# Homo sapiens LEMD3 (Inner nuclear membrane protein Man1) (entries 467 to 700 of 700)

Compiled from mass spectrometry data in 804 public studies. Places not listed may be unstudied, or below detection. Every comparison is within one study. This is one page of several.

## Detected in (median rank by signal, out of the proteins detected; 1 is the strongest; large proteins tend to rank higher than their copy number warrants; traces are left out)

  KG-1a cells: #3700 of 6000 (1 study)
  hepatocytes: #3400 of 5200 (1 study)
  SK-MEL-239 cells: #3200 of 4700 (1 study)
  SKM-1 cells: #3700 of 6000 (1 study)
  iPSC-derived myoblasts: #3600 of 5700 (1 study)
  gingival fibroblasts (Homo sapiens with Human alphaherpesvirus 1): #3400 of 5200 (1 study)
  medulloblastoma tumor: #4300 of 8300 (1 study)
  hippocampal graft (Homo sapiens with Mus musculus): #4200 of 7600 (1 study)
  Mono-Mac-6 cells: #3700 of 6000 (1 study)
  SK-MEL-2 cells: #3900 of 6600 (1 study)
  myotubes: #3300 of 4800 (1 study)
  medulloblastoma: #4200 of 7700 (2 studies, 4200 to 4300)
  pancreatic cancer cells: #3800 of 6300 (3 studies, 530 to 4500)
  aortic smooth muscle cells: #3500 of 5300 (1 study)
  KCNR cells: #4500 of 8700 (1 study)
  luminal progenitor cells: #3700 of 5800 (1 study)
  MM6 cells: #3800 of 5900 (1 study)
  HEK293T cells (Homo sapiens with Severe acute respiratory syndrome coronavirus 2): #3500 of 5200 (1 study)
  jejunal enterocytes: #3800 of 6200 (1 study)
  liver metastasis: #4100 of 7000 (1 study)
  LS174T cells: #3800 of 6000 (1 study)
  interventricular septum: #3600 of 5400 (1 study)
  KG-1 cells: #3800 of 6000 (1 study)
  NCI-H292 cells: #3800 of 6000 (1 study)
  IMR-90 cells: #4300 of 7500 (1 study)
  liver spheroids: #3800 of 5900 (1 study)
  H460 cells: #4000 of 6500 (1 study)
  tumor pericytes: #3800 of 5600 (1 study)
  BT-549 cells: #4300 of 7200 (2 studies, 3500 to 5100)
  head and neck squamous cell carcinoma tumor: #4900 of 9200 (1 study)
  Mast97 cells: #4700 of 8700 (1 study)
  A549-ACE2 cells (Homo sapiens with Severe acute respiratory syndrome-related coronavirus): #3800 of 5700 (1 study)
  colon goblet cells: #4200 of 6800 (1 study)
  germinal vesicle oocytes: #4100 of 6000 (1 study)
  jejunal mucosa: #4200 of 6400 (1 study)
  MAST109 cells: #4900 of 8700 (1 study)
  iPSC-derived midbrain dopaminergic neurons: #4500 of 6800 (2 studies, 4200 to 4800)
  white matter: #4500 of 6900 (1 study)
  kidney: #4500 of 6400 (1 study)
  Flp-In 293 cells: #5000 of 7700 (1 study)
  iPSC-derived dopaminergic neurons: #5500 of 8800 (1 study)

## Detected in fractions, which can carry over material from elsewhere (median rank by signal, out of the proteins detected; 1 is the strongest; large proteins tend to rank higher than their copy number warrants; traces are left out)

  RPE1 cells, chromatin: #380 of 4600 (1 study)
  Huh7 cells, nucleus: #380 of 4200 (1 study)
  fibroblasts, nucleus (Homo sapiens with Murine respirovirus): #490 of 6600 (1 study)
  fibroblasts, nucleus: #500 of 6600 (1 study)
  metastatic melanoma tissue, extracellular vesicles: #640 of 6000 (1 study)
  HEK293 cells, chromatin: #570 of 4500 (1 study)
  HEK293T cells, REEP5-positive ER membrane vesicles: #580 of 3700 (1 study)
  foreskin fibroblasts, nucleus: #720 of 4500 (1 study)
  KBM-7 cells, chromatin: #620 of 3200 (1 study)
  RKO cells, culture medium: #590 of 2200 (1 study)
  HCT116 cells, nucleus: #820 of 3700 (2 studies, 350 to 1300)
  pancreatic cancer cell lines, nucleus: #720 of 2800 (1 study)
  HCT116 cells, membranes: #710 of 2400 (1 study)
  SK-BR-3 cells, membranes: #730 of 2500 (1 study)
  HEK293F cells, nucleus: #1200 of 5100 (1 study)
  BEAS-2B cells, nucleus: #1100 of 3600 (1 study)

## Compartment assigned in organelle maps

  nucleus: NCI-H1568 cells, NCI-H1975 cells, NCI-H2009 cells, U2OS cells, THP-1 cells
  nucleus, including nucleolus: HCC827 cells, MCF7 cells, NCI-H322 cells, U251 cells

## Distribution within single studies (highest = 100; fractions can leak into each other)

  upper aerodigestive tract cancer cell lines 100, endometrium cancer cell lines 79, esophagus cancer cell lines 71, urinary tract cancer cells 67, down to thyroid cancer cells 33
  T47D cells 100, HCC38 cells 91, HCC1419 cells 79, CAL-51 cells 74, down to MDA-MB-157 cells 48
  hepatic stellate cells 100, Kupffer cells 97, liver sinusoidal endothelial cells 42, hepatocytes 11
  ML-2 cells 100, HL-60 cells 96, THP-1 cells 95, NB4 cells 75, down to KG-1 cells 35
  SU.86.86 cells 100, KYSE-270 cells 77, TT cells 70, COR-L24 cells 31
  HPAC cells 100, AsPC-1 cells 82, Panc 10.05 cells 65, PANC-1 cells 38, down to MIA PaCa-2 cells 22
  T47D cells mitochondria 100, MDA-MB-231 cells mitochondria 50, MCF-12F cells mitochondria 2
  fractions of HEK293T cells: REEP5-positive ER membrane vesicles 100, microsomes 21, whole 11
  fractions of HEK293T cells: SEC61b-positive ER membrane vesicles 100, microsomes 24, whole 11
  fractions of MDA-MB-231 cells: motile vesicles 100, large extracellular vesicles 84, blebbisomes 61, small extracellular vesicles 14

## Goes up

  human A1847 ovarian cancer cells; dBET6-resistant vs parental: 1.6× (n=4)
  human ASC/TERT1 adipose-derived mesenchymal stem cells carrying an empty vector; osteogenic induction for 14 days vs growth medium (day 0), mock control cells: 2.4× (n=3)
  human HAP1 cells; NAA35 knockout vs wild type: 4.7× (n=4)
  human HEK293T cells; chronic heat stress 39 °C for 1 day vs 37 °C, wild type: 1.7× (n=3)
  human HEK293T cells; cPDS vs untreated: 1.6× (n=5)
  day-12 induced neurons derived from human H9 embryonic stem cells; Torin vs untreated, in quintuple ER-phagy receptor knockout: 1.4× (n=3)
  human Ff-I01 iPSCs differentiated into hepatocyte-like cells in 2D culture; day 4 of differentiation vs day 0 iPSCs: 2.2× (n=2)
  human Ff-I01 iPSCs differentiated into hepatocyte-like cells in 2D culture; day 7 of differentiation vs day 0 iPSCs: 2.8× (n=3)
  human Ff-I01 iPSCs differentiated into hepatocyte-like cells in 2D culture; day 9 of differentiation vs day 0 iPSCs: 2.4× (n=3)
  human Ff-I01 iPSCs differentiated into hepatocyte-like cells in 2D culture; day 11 of differentiation vs day 0 iPSCs: 3.1× (n=3); this study has 3 more such comparisons
  cytosolic fraction of human MB135 myoblasts with inducible PABPN1 Ala16; doxycycline-induced expanded PABPN1 (Ala16) vs vehicle: 1.5× (n=3)
  human MDA-MB-231 breast cancer cells; NEDD4 siRNA knockdown vs control siRNA: 1.4× (n=3)
  human MM.1S multiple myeloma cells; E14 (1 µM, 18 h) vs DMSO: 3.2× (n=4)
  primary human myotubes differentiated in culture from skeletal muscle myoblasts in serum-free medium; IGF1 supplementation vs none, day 5 of differentiation: 1.5× (n=4)
  primary human myotubes differentiated in culture from skeletal muscle myoblasts in serum-free medium; day 10 vs day 1 of differentiation, with IGF1: 1.8× (n=4)
  human PC-3 prostate cancer cells; long-term zinc treatment vs untreated: 1.9× (n=3)
  human SW620 colorectal cancer cells; oxaliplatin vs untreated, both with OGT knockdown: 3.9× (n=3)
  undifferentiated human THP-1 monocytic cells; 20 nm ammonium gold nanoparticles (15 µg/mL, 24 h) vs untreated: 2× (n=3)
  human U937 promonocytic cells; DON vs untreated: 1.4× (n=3)
  human U937 promonocytic cells; DON plus prostratin vs untreated: 1.4× (n=3)

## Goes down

  human BT-549 breast cancer cells vs human MCF-10A breast epithelial cells; BT-549 triple-negative breast cancer cells vs non-tumorigenic MCF-10A cells: 7.6× (n=9)
  human cerebral organoids derived from stem cells; day 43 vs day 0 of differentiation: 1.5× (n=4)
  human cerebral organoids derived from stem cells; day 70 vs day 0 of differentiation: 1.5× (n=4)
  human cerebral organoids derived from stem cells; day 120 vs day 0 of differentiation: 1.6× (n=4)
  10-week cortical organoids differentiated from human induced pluripotent stem cells vs human induced pluripotent stem cells (UCLiOO017-A-1 line); cortical organoids (IDMA medium) vs undifferentiated iPSCs: 3.2× (n=3)
  10-week cortical organoids differentiated from human induced pluripotent stem cells vs human induced pluripotent stem cells (UCLiOO017-A-1 line); cortical organoids (BrainPhys medium) vs undifferentiated iPSCs: 4.1× (n=3)
  cultured human cells (FamC set); Torin plus CK2 inhibitor vs Torin alone: 1.3× (n=4)
  embryoid bodies differentiated from human hi12 iPSCs vs human hi12 induced pluripotent stem cells; embryoid bodies vs iPSCs: 1.6× (n=3)
  embryoid bodies differentiated from human H9 embryonic stem cells vs human H9 embryonic stem cells; embryoid body differentiation vs undifferentiated stem cells: 1.4× (n=3)
  human HEK293T cells; cysteine-free medium vs complete medium (24 h): 1.5× (n=4)
  human HEK293T cells; MG132 vs DMSO in complete medium: 1.5× (n=4)
  human induced pluripotent stem cells undergoing hepatogenic differentiation; day 12 of HC3X differentiation vs day 0 undifferentiated: 2.1× (n=4)
  induced hepatocytes differentiated from human iPSCs in culture vs human induced pluripotent stem cells; induced hepatocytes vs iPSCs, both control: 1.6× (n=5)
  human hiPSC-derived Ngn2-induced neurons vs human hiPSCs; Ngn2-induced neurons (18 days) vs hiPSCs: 1.8× (n=2)
  H9 human embryonic stem cells differentiating into induced neurons by NGN2 induction; day 4 vs day 0 of neuronal differentiation: 1.7× (n=2)
  H9 human embryonic stem cells differentiating into induced neurons by NGN2 induction; day 6 vs day 0 of neuronal differentiation: 1.9× (n=2)
  H9 human embryonic stem cells differentiating into induced neurons by NGN2 induction; day 8 vs day 0 of neuronal differentiation: 2.3× (n=2)
  H9 human embryonic stem cells differentiating into induced neurons by NGN2 induction; day 10 vs day 0 of neuronal differentiation: 2.4× (n=2)
  H9 human embryonic stem cells differentiating into induced neurons by NGN2 induction; day 12 vs day 0 of neuronal differentiation: 2.4× (n=2)
  human iPSC-derived NGN2-induced glial-free excitatory neurons (igNeurons) differentiated from iPSCs; 9 days of differentiation vs undifferentiated iPSCs: 4.2× (n=3)
  human iPSC-derived NGN2-induced glial-free excitatory neurons (igNeurons) differentiated from iPSCs; day 40 neurons vs undifferentiated iPSCs: 3.3× (n=3)
  human iPSC-derived cells carrying doxycycline-inducible NGN2, cultured feeder-free; day 7 of neuronal induction vs undifferentiated iPSCs: 2.5× (n=3)
  human iPSC-derived cells carrying doxycycline-inducible NGN2, cultured feeder-free; day 14 of neuronal induction vs undifferentiated iPSCs: 2.3× (n=3)
  intestinal biopsies (ileum or colon) from newly diagnosed, treatment-naive patients and healthy controls; Crohn's disease vs healthy control: 1.8× (n=67)
  human KOLF2.1J iPSCs differentiated into neurons in culture; day 3 of neuronal differentiation vs undifferentiated iPSCs: 1.6× (n=5)
  human KOLF2.1J iPSCs differentiated into neurons in culture; day 7 of neuronal differentiation vs undifferentiated iPSCs: 2.3× (n=5)
  human KOLF2.1J iPSCs differentiated into neurons in culture; day 10 of neuronal differentiation vs undifferentiated iPSCs: 3.4× (n=5)
  human KOLF2.1J iPSCs differentiated into neurons in culture; day 14 of neuronal differentiation vs undifferentiated iPSCs: 3.4× (n=5); this study has 2 more such comparisons
  human NGN3-inducible iPSC-derived neurons (NGN3m line) differentiated in culture; day 3 vs day 0 of doxycycline-induced NGN3 differentiation: 1.5× (n=3)
  lysosomes isolated by Lyso-IP from human K562 CRISPRi cells (total lysosomal extract); ATP6V1E1 knockdown vs non-targeting control: 1.6× (n=3)
  kidney organoids differentiated from human induced pluripotent stem cells; day 34 vs day 22 of differentiation: 2.1× (n=3)
  fresh-frozen tumour tissue from patients with liver or bile duct cancers; hepatocellular carcinoma vs intrahepatic cholangiocarcinoma on normal liver: 1.8× (n=6)
  human LNCaP prostate cancer cells vs human RWPE-1 benign prostate epithelial cells; LNCaP prostate cancer cells vs benign RWPE-1 cells, both in MEM: 1.5× (n=3)
  human MDA-MB-231 breast cancer cells vs human MCF-10A breast epithelial cells; MDA-MB-231 triple-negative breast cancer cells vs non-tumorigenic MCF-10A cells: 5× (n=9)
  primary human monocyte-derived macrophages differentiated in vitro from blood CD14+ monocytes; M2a (M-CSF, then IL-4 and IL-13) vs M1 (GM-CSF, then LPS and IFN-γ): quantified only in M1 (n=4)
  human NCI-H510 small cell lung cancer cells with doxycycline-inducible ONECUT2; ONECUT2 induction with doxycycline vs uninduced: 1.5× (n=4)
  human PC3 prostate cancer cells vs human RWPE-1 benign prostate epithelial cells; PC3 prostate cancer cells vs benign RWPE-1 cells, both in MEM: 2.1× (n=3)
  human RD embryonal rhabdomyosarcoma cells; STAU1 knockdown vs control: 1.7× (n=3)
  human pluripotent stem cells differentiating into cerebral organoids; 4 days vs 0 min of differentiation: 1.4× (n=4)

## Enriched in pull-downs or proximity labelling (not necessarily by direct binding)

  streptavidin pull-downs from human A2780 ovarian cancer cells expressing mycBirA*; mycBirA*-Rab25 vs mycBirA* alone: quantified only in Rab25 (n=4)
  neutravidin pull-downs of clicked probe-labeled proteins from human epithelial cancer cells; x-alk-IAA probe with UV vs without UV: quantified only in x-alk-IAA UV (n=4)
  anti-HA immunoprecipitates from human HEK293 cells stably expressing GFP or HA-tagged mouse iRhom2; wild-type iRhom2-3xHA pull-down vs GFP control: quantified only in wild-type iRhom2 (n=3)
  GFP-Trap pull-downs from doxycycline-induced human Flp-In T-REx 293 cells; GFP-FIP200 pull-down vs GFP alone, EBSS starvation for 2 h: 2.6× (n=3)
  streptavidin pull-downs from human Flp-In T-REx HEK293 cells expressing BirA* fusion proteins, treated with tetracycline and biotin; EPHB6-BirA*-FLAG pull-down vs YFP-BirA*-FLAG control: 6.9× (n=3)
  streptavidin pull-downs from human HEK293 cells; tLT330-BirA*Flag pull-down vs BirA*Flag alone: 4× (n=3)
  streptavidin pull-downs of biotinylated proteins from human Flp-In T-REx 293 cells expressing TurboID fusions; TurboID-TMEM192 vs cytosolic TurboID-NES, both after starvation and replenishment: 18× (n=3)
  pull-downs from the nuclear fraction of DSP-crosslinked human HEK293-F cells; anti-CCT3 IP vs mock IgG IP, nuclear fraction: quantified only in nucleus CCT3 (n=4)
  Strep/FLAG-tag pull-downs from human HEK293T cells; IFT88 pull-down vs RAF1 control pull-down, in TTC30A/B double knockout cells: quantified only in double-KO IFT88 (n=4)
  BioID streptavidin pull-downs from human HEK293T cells; TRMT112-BirA* pull-down vs eGFP-BirA*: 2.6× (n=5)
  Af1521 macrodomain pull-downs from human HEK293T cells expressing YFP-PARP14 vs empty control-bead pull-downs from human HEK293T cells expressing YFP-PARP14; Af1521 beads vs empty beads, with wild-type PARP14 expressed: quantified only in WT Af1521 (n=5, technical repeats)
  streptavidin pull-downs of biotinylated proteins from live human HEK293T cells expressing APEX2 constructs; APEX2-lamin A fusion vs free APEX2: 12× (n=4)
  streptavidin pull-downs from ER membrane fractions of human HEK293T cells treated with oleic acid; TurboID-TMEM120A vs TurboID-NES: 8.5× (n=3)
  streptavidin pull-downs from human HEK293 T-REx cells expressing BirA*-FLAG fusions, induced with tetracycline and treated with biotin; EPHA2-BirA*-FLAG BioID vs YFP-BirA*-FLAG control: 8.9× (n=3)
  streptavidin pull-downs of biotinylated proteins from human HMC-1.2 mast cell leukemia cells expressing IRE1α-TurboID vs streptavidin pull-downs of biotinylated proteins from human HMC-1.2 mast cell leukemia cells expressing V5-TurboID; IRE1α-TurboID vs V5-TurboID control, both with DMSO: quantified only in IRE1a DMSO (n=3)
  streptavidin pull-downs of biotinylated proteins from human HMC-1.2 mast cell leukemia cells expressing IRE1α-TurboID vs streptavidin pull-downs of biotinylated proteins from human HMC-1.2 mast cell leukemia cells expressing V5-TurboID; IRE1α-TurboID vs V5-TurboID control, both with tunicamycin: 24× (n=3)
  streptavidin pull-downs of biotinylated proteins from human HMC-1.2 mast cell leukemia cells expressing IRE1β-TurboID vs streptavidin pull-downs of biotinylated proteins from human HMC-1.2 mast cell leukemia cells expressing V5-TurboID; IRE1β-TurboID vs V5-TurboID control, both with tunicamycin: 8.5× (n=3)
  GFP-Trap pull-downs from lentivirally transduced human HUVECs; mEGFP-SEC22B pull-down vs mEGFP alone pull-down: 16× (n=3)
  streptavidin pull-downs of miniTurbo proximity labelling in human KBM7 cells; APH1A-miniTurbo pull-down vs GFP-miniTurbo, both DMSO: 7× (n=3)
  RIME pull-downs from human LNCaP prostate cancer cells; ARNTL pull-down vs IgG, cells in FBS: 7.6× (n=4)
  RIME pull-downs from human LNCaP prostate cancer cells; ARNTL pull-down vs IgG, cells treated with enzalutamide for 48 h: 9.7× (n=4)
  streptavidin pull-downs of biotinylated proteins from human MRC-5/hTERT lung fibroblasts expressing TurboID fusions; IRF9-TurboID vs TurboID-GFP, both with IFN-α2 for 20 min: quantified only in IRF9 20 min (n=3)
  streptavidin pull-downs of biotinylated proteins from human MRC-5/hTERT lung fibroblasts expressing TurboID fusions; IRF9-TurboID vs TurboID-GFP, both with IFN-α2 for 120 min: quantified only in IRF9 120 min (n=3)
  anti-IgG, anti-CXXC1 and anti-SETD1 immunoprecipitations from human multiple myeloma cells; CXXC1 pull-down vs IgG control: quantified only in CXXC1 IP (n=4)
  streptavidin pull-downs from human RCC4 clear cell renal carcinoma cells expressing TurboID fusions; HILPDA-TurboID pull-down vs NES-TurboID pull-down: 18× (n=2)
  biotin-azide Neutravidin pull-downs of photo-crosslinked probe-labelled proteins from human SJSA-1 cells; OB-b3 probe (1 µM) vs null probe (20 µM): quantified only in OB-b3 probe (n=4)
  biotin-azide Neutravidin pull-downs of photo-crosslinked probe-labelled proteins from human SJSA-1 cells; OP-1 probe (10 µM) vs null probe (20 µM): quantified only in OP-1 probe (n=4)
  BioID proximity-labelled proteins from human T-REx HEK293 cells; NS4A BioID vs negative control: 18× (n=4)
  BioID proximity-labelled proteins from human T-REx HEK293 cells; NS4B BioID vs negative control: 9.7× (n=4)
  streptavidin pull-downs from human U2OS Flp-In T-REx cells expressing TurboID fusions, induced with tetracycline for 24 h; TurboID-TAp53β pull-down vs TurboID alone: 5.2× (n=3)

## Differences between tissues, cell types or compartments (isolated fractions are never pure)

  Homo sapiens; primary adipocytes vs stromal vascular fraction: 5.4× lower (n=7)
  Homo sapiens CD4+ T cells; membrane/organelle fraction vs cytosol, resting cells: 3.5× higher (n=3)
  cortical brain tissue of healthy adult humans; isolated cerebral vessels vs bulk cortical tissue: 8× higher (n=4)
  Homo sapiens; fibroblasts vs embryonic stem cells: 1.8× lower (n=3)
  Homo sapiens; fibroblasts vs iPSCs: 1.4× lower (n=3)
  Homo sapiens foreskin fibroblasts; nuclear vs cytoplasmic fraction, mock-infected: 7.6× higher (n=3)
  Homo sapiens HEK293F cells; nuclear fraction vs cytoplasmic fraction: 12× higher (n=4)
  human HEK293T cells expressing cleavable epitope-tagged REEP5; microsomes vs cell lysate: 2× higher (n=3)
  Homo sapiens; hepatic stellate cells vs hepatocytes: 9.2× higher (n=3)
  Homo sapiens; KURAMOCHI vs NIHOVCAR3 cells: 1.8× lower (n=6)
  Homo sapiens; liver sinusoidal endothelial cells vs hepatocytes: 3.7× higher (n=3)
  extracellular vesicles from human MDA-MB-231 breast cancer cells; MoVes vs small EVs: 7.5× higher (n=3)
  Homo sapiens; PC3 vs 22RV1 cells, both vehicle controls in full medium: 2.6× lower (n=2)
  Homo sapiens; RKO cells vs iPSCs: 1.4× lower (n=3)
  Homo sapiens; whole adipose tissue vs stromal vascular fraction: 3.4× lower (n=7)

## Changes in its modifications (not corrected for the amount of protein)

  S111 phosphorylation (Q9Y2U8): human BL-2 Burkitt lymphoma cells; 30 min anti-IgM stimulation vs unstimulated, both with DMSO solvent: 1.4× higher (n=2)
  S13 phosphorylation (Q9Y2U8): human ML-1 cells; 10% serum (10 min) vs untreated: 1.7× lower (n=4)
  S140 phosphorylation (Q9Y2U8): human ACHN kidney cancer cells with RICTOR shRNA vs human ACHN kidney cancer cells with scrambled shRNA; RICTOR shRNA vs scrambled shRNA, both after ionizing irradiation: 12× higher (n=4)
  S140 phosphorylation (Q9Y2U8): human ACHN kidney cancer cells with RICTOR shRNA; ionizing irradiation vs not irradiated, RICTOR knockdown: 13× higher (n=4)
  S140 phosphorylation (Q9Y2U8): human OVCAR5 ovarian cancer cells; cisplatin for 24 h vs untreated, V5-CT45 cells: 3× higher (n=4)
  S140 phosphorylation (Q9Y2U8): human RPE-1 retinal pigment epithelial cells; DYRK1A(WT)-SFB overexpression vs parental: 1.4× higher (n=4)
  S140 phosphorylation (Q9Y2U8): human RPE-1 retinal pigment epithelial cells; kinase-dead DYRK1A(K188R)-SFB vs wild-type DYRK1A-SFB overexpression: 1.5× lower (n=4)
  S140 and/or S141 phosphorylation (Q9Y2U8): human Jurkat T cells; activation for 6 h vs unstimulated: 1.9× higher (n=3)
  S141 phosphorylation (Q9Y2U8): human RPE-1 retinal pigment epithelial cells; DYRK1A(WT)-SFB overexpression vs parental: 1.9× higher (n=4)
  S144 phosphorylation (Q9Y2U8): human OVCAR5 ovarian cancer cells; cisplatin for 24 h vs untreated, V5-CT45 cells: 3.1× higher (n=4)
  S144 phosphorylation (Q9Y2U8): human retinal pigment epithelial cells; USP7 inhibitor (4 h) vs untreated: 1.4× higher (n=2)
  S144 phosphorylation (Q9Y2U8): human retinal pigment epithelial cells; okadaic acid vs untreated: 1.6× higher (n=3)
  S144 phosphorylation (Q9Y2U8): differentiated human SGBS adipocytes at day 12 vs human SGBS preadipocytes; differentiated adipocytes (solvent) vs preadipocytes: quantified only in solvent (n=4)
  S144 phosphorylation (Q9Y2U8): human SW-480 colorectal adenocarcinoma cells; LB-100 (4 µM, 12 h) vs untreated: 1.7× lower (n=4)
  S164 phosphorylation (Q9Y2U8): human retinal pigment epithelial cells; okadaic acid vs untreated: 2.1× higher (n=3)
  S185 phosphorylation (Q9Y2U8): human PANC-1 pancreatic carcinoma cells; vvDD-IL2 vaccinia virus infection vs mock: 1.4× higher (n=4)
  S187 phosphorylation (Q9Y2U8): human A549 cells; HBSS starvation (1 h) vs fed DMEM: 2.2× lower (n=6)
  S187 phosphorylation (Q9Y2U8): human ACHN kidney cancer cells with RICTOR shRNA; ionizing irradiation vs not irradiated, RICTOR knockdown: 3.9× lower (n=4)
  S187 phosphorylation (Q9Y2U8): human HCT116 cells; Salmonella infection (30 min) vs uninfected: 1.6× lower (n=3)
  S187 phosphorylation (Q9Y2U8): human HCT116 cells; Salmonella infection (2 h) vs uninfected: 2× lower (n=3)
  S187 phosphorylation (Q9Y2U8): human RPE1 epithelial cells; DYRK1B-SFB overexpression (doxycycline, 36 h) vs DYRK1B control line: 1.9× lower (n=2)
  S187 phosphorylation (Q9Y2U8): human SW-480 colorectal adenocarcinoma cells; LB-100 (4 µM, 12 h) vs untreated: 2.2× higher (n=4)
  S195 phosphorylation (Q9Y2U8): human PANC-1 pancreatic carcinoma cells; vvDD-IL2 vaccinia virus infection vs mock: 2.1× higher (n=4)
  S259 phosphorylation (Q9Y2U8): human SW-480 colorectal adenocarcinoma cells; LB-100 (4 µM, 12 h) vs untreated: 1.6× lower (n=4)
  S259+S261 phosphorylation (Q9Y2U8): human PC3 prostate cancer cells; 10 µM KBU2046 (4 h) vs vehicle: 1.5× lower (n=3)
  S261 phosphorylation (Q9Y2U8): human RPE1 epithelial cells; DYRK1B-SFB overexpression (doxycycline, 36 h) vs DYRK1B control line: 1.6× higher (n=2)
  S261 phosphorylation (Q9Y2U8): human SW-480 colorectal adenocarcinoma cells; LB-100 (4 µM, 12 h) vs untreated: 2× lower (n=4)
  S261 phosphorylation (Q9Y2U8): human U251 glioblastoma cells; 10 µM ALGERNON (72 h) vs untreated: 1.5× lower (n=4)
  S261 phosphorylation (Q9Y2U8): orthotopic xenograft tumours of human HPAF-II pancreatic cancer cells in NSG mice; ETC-159 (56 h) vs vehicle: 2× lower (n=5)
  S27 phosphorylation (Q9Y2U8): human A549 cells; HBSS starvation (1 h) vs fed DMEM: 2.5× lower (n=6)
  S27 phosphorylation (Q9Y2U8): human BL-2 Burkitt lymphoma cells; 30 min anti-IgM stimulation vs unstimulated, both with DMSO solvent: 2.6× lower (n=2)
  S27 phosphorylation (Q9Y2U8): human PANC-1 pancreatic carcinoma cells; vvDD-IL2 vaccinia virus infection vs mock: 1.7× lower (n=4)
  S280 phosphorylation (Q9Y2U8): human PANC-1 pancreatic carcinoma cells; vvDD-IL2 vaccinia virus infection vs mock: 2× higher (n=4)
  S280 phosphorylation (Q9Y2U8): human SW-480 colorectal adenocarcinoma cells; LB-100 (4 µM, 12 h) vs untreated: 1.9× higher (n=4)
  S291 phosphorylation (Q9Y2U8): human PANC-1 pancreatic carcinoma cells; vvDD-IL2 vaccinia virus infection vs mock: 1.8× higher (n=4)
  S327 phosphorylation (Q9Y2U8): human pancreatic ductal adenocarcinoma cells; copanlisib (24 h) vs vehicle control (24 h): 2.1× lower (n=3)
  S327 phosphorylation (Q9Y2U8): human pancreatic ductal adenocarcinoma cells; copanlisib plus subasumstat (24 h) vs vehicle control (24 h): 2.1× lower (n=3)
  S327 phosphorylation (Q9Y2U8): human retinal pigment epithelial cells; USP7 inhibitor (4 h) vs untreated: 1.6× higher (n=2)
  S331 phosphorylation (Q9Y2U8): human NCI-H358 lung cancer cells; MRTX1257 (24 h) vs DMSO: 1.4× lower (n=4)
  S331 phosphorylation (Q9Y2U8): human RPE1 epithelial cells; DYRK1B-SFB overexpression (doxycycline, 36 h) vs DYRK1B control line: 4.4× lower (n=2)
  S331 phosphorylation (Q9Y2U8): human RPE-1 retinal pigment epithelial cells; DYRK1A(WT)-SFB overexpression vs parental: 2.1× lower (n=4)
  S331 phosphorylation (Q9Y2U8): human RPE-1 retinal pigment epithelial cells; kinase-dead DYRK1A(K188R)-SFB vs wild-type DYRK1A-SFB overexpression: 1.9× higher (n=4)
  S331 phosphorylation (Q9Y2U8): human pluripotent stem cells differentiating into cerebral organoids; 1 day vs 0 min of differentiation: 1.3× lower (n=4)
  S331 phosphorylation (Q9Y2U8): human pluripotent stem cells differentiating into cerebral organoids; 4 days vs 0 min of differentiation: 1.5× lower (n=4)
  S331 phosphorylation (Q9Y2U8): human pluripotent stem cells differentiating into cerebral organoids; 8 days vs 0 min of differentiation: 1.6× lower (n=4)
  S352 phosphorylation (Q9Y2U8): human A549 cells; HBSS starvation (1 h) vs fed DMEM: 2.5× lower (n=6)
  S382 phosphorylation (Q9Y2U8): human HaCaT cells; 10% serum (10 min) vs untreated: 24× higher (n=4)
  S402 phosphorylation (Q9Y2U8): human BL-2 Burkitt lymphoma cells; 30 min anti-IgM stimulation vs unstimulated, both with DMSO solvent: 2.2× lower (n=2)
  S402 phosphorylation (Q9Y2U8): human cardiac myocytes (HCM) in culture; 10% serum (10 min) vs untreated: 3.5× higher (n=4)
  S402 phosphorylation (Q9Y2U8): human HaCaT cells; 10% serum (10 min) vs untreated: 2× higher (n=4)
  S402 phosphorylation (Q9Y2U8): human ML-1 cells; 10% serum (10 min) vs untreated: 1.7× higher (n=4)
  S777 phosphorylation (Q9Y2U8): human BL-2 Burkitt lymphoma cells; 30 min anti-IgM stimulation vs unstimulated, both with DMSO solvent: 1.5× lower (n=2)
  S907 phosphorylation (Q9Y2U8): human pancreatic ductal adenocarcinoma cells; copanlisib (24 h) vs vehicle control (24 h): 2× lower (n=3)
  S907 phosphorylation (Q9Y2U8): human pancreatic ductal adenocarcinoma cells; copanlisib plus subasumstat (24 h) vs vehicle control (24 h): 2× lower (n=3)
  T209 phosphorylation (Q9Y2U8): human A549 cells; HBSS starvation (1 h) vs fed DMEM: 2.6× lower (n=6)
  T209 phosphorylation (Q9Y2U8): human PANC-1 pancreatic carcinoma cells; vvDD-IL2 vaccinia virus infection vs mock: 1.7× lower (n=4)
  T209 phosphorylation (Q9Y2U8): human U251 glioblastoma cells; 10 µM ALGERNON (72 h) vs untreated: 1.8× higher (n=4)
  T883 phosphorylation (Q9Y2U8): human BL-2 Burkitt lymphoma cells; 30 min anti-IgM stimulation vs unstimulated, both with DMSO solvent: 1.7× lower (n=2)
  T883 phosphorylation (Q9Y2U8): human PANC-1 pancreatic carcinoma cells; vvDD-IL2 vaccinia virus infection vs mock: 2.1× lower (n=4)
  Y100 phosphorylation (Q9Y2U8): human HaCaT cells; 10% serum (10 min) vs untreated: 2.3× higher (n=4)
  Y258 phosphorylation (Q9Y2U8): human SW-480 colorectal adenocarcinoma cells; LB-100 (4 µM, 12 h) vs untreated: 2× lower (n=4)